# CE 20:1

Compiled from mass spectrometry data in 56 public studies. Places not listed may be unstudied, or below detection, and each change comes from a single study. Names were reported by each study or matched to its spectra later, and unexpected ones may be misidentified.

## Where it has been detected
  blood plasma (Homo sapiens) — 10 studies
  liver (Mus musculus) — 8 studies
  blood plasma (Mus musculus) — 4 studies
  blood serum (Homo sapiens) — 2 studies
  MIA PaCa-2 cells (Homo sapiens) — 2 studies
  ear skin (Mus musculus) — 2 studies
  blood serum (Bos taurus) — 1 study
  blood plasma (Canis lupus familiaris) — 1 study
  17CM98 cells (Canis lupus familiaris) — 1 study
  Abram cells (Canis lupus familiaris) — 1 study
  Bliley cells (Canis lupus familiaris) — 1 study
  C2 cells (Canis lupus familiaris) — 1 study
  CML10C2 cells (Canis lupus familiaris) — 1 study
  CML6M cells (Canis lupus familiaris) — 1 study
  CMT12 cells (Canis lupus familiaris) — 1 study
  CMT27 cells (Canis lupus familiaris) — 1 study
  CTAC cells (Canis lupus familiaris) — 1 study
  D17 cells (Canis lupus familiaris) — 1 study
  DH82 cells (Canis lupus familiaris) — 1 study
  Den-HSA cells (Canis lupus familiaris) — 1 study
  HMPOS cells (Canis lupus familiaris) — 1 study
  Kinsey cells (Canis lupus familiaris) — 1 study
  OSA8 cells (Canis lupus familiaris) — 1 study
  SB cells (Canis lupus familiaris) — 1 study
  Tyler1 cells (Canis lupus familiaris) — 1 study
  Yamane cells (Canis lupus familiaris) — 1 study
  Huh7 cells (Homo sapiens) — 1 study
  Huh-7 Lok cells (Homo sapiens) — 1 study
  prostate (Homo sapiens) — 1 study
  BE(2) cells (Homo sapiens) — 1 study
  CHLA-122 cells (Homo sapiens) — 1 study
  CHLA-15 cells (Homo sapiens) — 1 study
  HEK293T cells (Homo sapiens) — 1 study
  A375 cells (Homo sapiens) — 1 study
  umbilical cord blood plasma (Homo sapiens) — 1 study
  T-47D cells (Homo sapiens) — 1 study
  feces (Homo sapiens) — 1 study
  A549 cells (Homo sapiens) — 1 study
  Hep3B cells (Homo sapiens) — 1 study
  HT-1080 cells (Homo sapiens) — 1 study
  adrenal gland (Mus musculus) — 1 study
  brown adipose tissue (Mus musculus) — 1 study
  kidney (Mus musculus) — 1 study
  small intestine (Mus musculus) — 1 study
  testis (Mus musculus) — 1 study
  heart (Mus musculus) — 1 study
  cecum (Mus musculus) — 1 study
  cecum (Mus musculus with Bacteroides thetaiotaomicron) — 1 study
  bone marrow-derived macrophages (Mus musculus) — 1 study
  liver tumor (Mus musculus) — 1 study
  entorhinal cortex (Mus musculus) — 1 study
  primary visual cortex (Mus musculus) — 1 study
  blood serum (Mus musculus) — 1 study
  heart ventricle (Mus musculus) — 1 study
  mPDAC1 cells (Mus musculus) — 1 study
  pancreatic cancer cells (Mus musculus) — 1 study
  feces (Mus musculus) — 1 study
  white adipose tissue (Myotis lucifugus) — 1 study
  distal colon (Rattus norvegicus) — 1 study
  colon (Rattus norvegicus) — 1 study

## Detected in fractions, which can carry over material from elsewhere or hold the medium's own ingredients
  corpus luteum, lipid droplets (Bos taurus) — 1 study
  SH-SY5Y cells, endolysosomes (Homo sapiens) — 1 study
  frontal cortex, extracellular vesicles (Homo sapiens) — 1 study
  kidney cortex, mitochondria (Rattus norvegicus) — 1 study

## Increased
  human A549 lung cancer cells with doxycycline-inducible NRF2 shRNA and rescue construct | NRF2 Neh4,5 mutant vs luciferase construct, both with doxycycline | 1.7-fold (n=4)
  blood plasma of Ldlr-/- mice fed a high-fat diet enriched in trans unsaturated fatty acids | myriocin vs no myriocin, both on trans-unsaturated high-fat diet | 2.4-fold (n=10)
  blood plasma of Ldlr-/- mice fed a high-fat diet enriched in trans unsaturated fatty acids vs blood plasma of Ldlr-/- mice fed a high-fat diet enriched in cis unsaturated fatty acids | trans vs cis unsaturated high-fat diet | 1.8-fold (n=10)
  serum of adult mice | TgLC vs TgL mice after tamoxifen, both fasted | 3.4-fold (n=4)
  bone marrow-derived macrophages from male C57BL/6J mice | acetylated LDL preload vs untreated | 250-fold (n=4)
  bone marrow-derived macrophages from male C57BL/6J mice | TLR3 ligand (48 h) vs untreated | 51-fold (n=4)
  bone marrow-derived macrophages from male C57BL/6J mice | TLR4 ligand (48 h) vs untreated | 41-fold (n=4)
  bone marrow-derived macrophages differentiated in culture from C57BL/6J mice | TLR3 ligand (24 h) vs untreated | 81-fold (n=4)
  bone marrow-derived macrophages differentiated in culture from C57BL/6J mice | TLR4 ligand (24 h) vs untreated | 29-fold (n=4)
  bone marrow-derived macrophages differentiated in culture from C57BL/6J mice | TLR7 ligand (24 h) vs untreated | 2.4-fold (n=4)
  bone marrow-derived macrophages differentiated in culture from C57BL/6J mice | TLR9 ligand (24 h) vs untreated | 1.8-fold (n=4); this study has 3 more such comparisons
  bone marrow-derived macrophages from C57BL/6J mice | TLR3 ligand (48 h) vs untreated, wild type | 41-fold (n=3)
  bone marrow-derived macrophages from C57BL/6J mice | TLR4 ligand (48 h) vs untreated, wild type | 15-fold (n=4)
  bone marrow-derived macrophages from C57BL/6J mice | TLR3 ligand (48 h) vs untreated | 79-fold (n=4)
  bone marrow-derived macrophages from C57BL/6J mice | TLR4 ligand (48 h) vs untreated | 16-fold (n=4)
  bone marrow-derived macrophages from C57BL/6J mice | TLR7 ligand (48 h) vs untreated | 9.3-fold (n=4)
  bone marrow-derived macrophages from C57BL/6J mice | TLR9 ligand (48 h) vs untreated | 2.9-fold (n=4)
  bone marrow-derived macrophages from C57BL/6J mice | TLR4 ligand (48 h) vs untreated, in MyD88 knockout | 2.9-fold (n=4)
  bone marrow-derived macrophages from C57BL/6J mice, wild-type | interferon-gamma vs untreated | 10-fold (n=4)
  bone marrow-derived macrophages from C57BL/6J mice, wild-type | TLR3 ligand vs untreated | 66-fold (n=4)
  bone marrow-derived macrophages from C57BL/6J mice, wild-type | TLR4 ligand vs untreated | 14-fold (n=4)
  bone marrow-derived macrophages from C57BL/6J mice, wild-type | TLR4 ligand plus interferon-gamma vs untreated | 46-fold (n=4)
  bone marrow-derived macrophages from C57BL/6J mice, IFNAR knockout | TLR4 ligand plus interferon-gamma vs untreated, in IFNAR knockout cells | 2.8-fold (n=4)
  ventricles of 26-week-old female mice | alkylglycerol diet vs standard chow, in non-transgenic mice | 1.7-fold (n=11)
  liver of adult male C57BL/6 mice | maternal high-fat diet vs maternal control diet, offspring on control diet | 3.1-fold (n=5)
  human MCF-7 breast cancer cells | palbociclib (200 nM, 7 days) vs DMSO | 2-fold (n=4)
  human MCF-7 breast cancer cells | giredestrant plus palbociclib (7 days) vs DMSO | 3.9-fold (n=4)
  thioglycollate-elicited peritoneal macrophages of male mice | high cholesterol/high fat diet vs normal diet, both wild type | 11-fold (n=9)
  thioglycollate-elicited peritoneal macrophages of male mice | high cholesterol/high fat diet vs normal diet, both Ldlr knockout | 3.5-fold (n=9)
  thioglycollate-elicited peritoneal macrophages of male mice | Ldlr knockout vs wild type, both on normal diet | 4.9-fold (n=9)
  prostate tissue from prostate cancer patients | prostate cancer vs adjacent benign tissue | 3.7-fold (n=48)
  postmortem superior frontal white matter of human brain | FTD with GRN mutation vs controls | 31-fold (n=6)
  postmortem superior parietal white matter of human brain | FTD with GRN mutation vs controls | 130-fold (n=6)
  human T-47D breast cancer cells | palbociclib (200 nM, 7 days) vs DMSO | 2.7-fold (n=4)
  human T-47D breast cancer cells | giredestrant plus palbociclib (7 days) vs DMSO | 1.6-fold (n=4)

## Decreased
  human A549 lung cancer cells with doxycycline-inducible NRF2 shRNA and rescue construct | doxycycline vs no doxycycline, luciferase construct | 1.6-fold (n=4)
  blood plasma of mice | db/db diabetic vs db/m control | 2.2-fold (n=5)
  blood plasma of adult male FVB/NJ mice | streptozotocin-induced diabetes (16 weeks) vs non-diabetic vehicle | 2.4-fold (n=6)
  bone marrow-derived macrophages from male C57BL/6J mice | TLR2 ligand (48 h) vs untreated | 3.6-fold (n=4)
  bone marrow-derived macrophages from male C57BL/6J mice | TLR9 ligand (48 h) vs untreated | 2.4-fold (n=4)
  bone marrow-derived macrophages differentiated in culture from C57BL/6J mice | TLR2 ligand (48 h) vs untreated | 1.7-fold (n=4)
  bone marrow-derived macrophages from C57BL/6J mice | TLR2 ligand (48 h) vs untreated | 1.8-fold (n=4)
  bone marrow-derived macrophages from C57BL/6J mice, IFNAR knockout | TLR4 ligand vs untreated, in IFNAR knockout cells | 9.6-fold (n=4)
  distal colon of rats | tumor vs no tumor, without fish oil | 6.9-fold (n=3)
  ear skin of mice at 10 weeks of age | Spade vs wild type at 10 weeks | 3.6-fold (n=3)
  liver of adult male C57BL/6 mice | macrophage Hif1a knockout vs wild type, maternal high-fat diet and control diet for offspring | 3.3-fold (n=5)
  KrasG12D; Trp53-null mouse pancreatic ductal adenocarcinoma cells (mPDAC1) cultured in RPMI-1640 | lipid-depleted vs lipid-replete serum, in RPMI | 9.4-fold (n=3)
  human T-47D breast cancer cells | giredestrant (1 nM, 7 days) vs DMSO | 3.4-fold (n=4)